## PF3D7_0630800 (TPH domain-containing protein, putative), Plasmodium falciparum [C6KTE3]

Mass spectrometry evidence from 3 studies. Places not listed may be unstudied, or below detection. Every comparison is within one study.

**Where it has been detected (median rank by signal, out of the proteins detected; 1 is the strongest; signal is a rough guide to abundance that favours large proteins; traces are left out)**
stage V gametocytes: no. 1300 of 2300 (1 study)
cultured cells: no. 2800 of 4100 (1 study)

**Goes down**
GD1 knockout vs wild type, day 5, in Plasmodium falciparum gametocytes in cultured human red blood cells: 2× (n=5)
DPL deletion vs wild type, day 6, in Plasmodium falciparum IGP2 gametocytes in cultured human red blood cells: 2× (n=4)
DPL deletion vs wild type, day 9, in Plasmodium falciparum IGP2 gametocytes in cultured human red blood cells: 2.1× (n=4)
DPL deletion vs wild type, day 12, in Plasmodium falciparum IGP2 gametocytes in cultured human red blood cells: 5.5× (n=4)

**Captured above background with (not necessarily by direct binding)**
Pfs230-FLAG pull-down vs wild-type (untagged) pull-down, in anti-FLAG pull-downs from stage V gametocytes of Plasmodium falciparum NF54/iGP2: 2.8× (n=3)